**Plasmodium falciparum CCR4-NOT transcription complex subunit 5, putative (PF3D7_1006100) [A0A143ZX72]**

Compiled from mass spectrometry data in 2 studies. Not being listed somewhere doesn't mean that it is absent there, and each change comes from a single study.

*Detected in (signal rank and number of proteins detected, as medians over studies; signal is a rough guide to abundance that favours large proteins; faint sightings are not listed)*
* cultured cells: rank 1600 of 4100 (1 study)
* gametocytes: rank 1600 of 3300 (2 studies, 700 to 2500)

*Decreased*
* Plasmodium falciparum gametocytes in cultured human red blood cells; GD1 knockout vs wild type, day 3: 1.8-fold (n=5)
* Plasmodium falciparum gametocytes in cultured human red blood cells; GD1 knockout vs wild type, day 5: 2.6-fold (n=5)

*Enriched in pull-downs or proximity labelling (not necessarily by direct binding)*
* streptavidin pull-downs from Plasmodium falciparum NF54 gametocytes; Md1-TurboID with biotin vs untagged wild type: quantified only in Md1-TurboID +biotin (n=3)
* streptavidin pull-downs from Plasmodium falciparum NF54 gametocytes; Md1-TurboID with biotin vs Md1-TurboID without biotin: 2.9-fold (n=3)